Title: SCART2 splice variant A (Scart2) in Mus musculus

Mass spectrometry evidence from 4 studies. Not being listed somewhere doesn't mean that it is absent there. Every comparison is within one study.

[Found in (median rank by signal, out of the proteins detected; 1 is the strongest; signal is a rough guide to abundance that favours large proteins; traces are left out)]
- T cells — no. 1900 of 6100 (1 study)
- thymus — no. 3300 of 8000 (1 study)

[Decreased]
- CD3/CD28 stimulation for 48 h vs not stimulated, Foxk1 knockout [CD8+ T cells from wild-type mice]: quantified only in KO unstimulated (n=4)
- MARCH1 overexpression vs control vector [cell-surface proteins captured from mouse M1 myeloid leukemia cells]: 6.6x (n=5)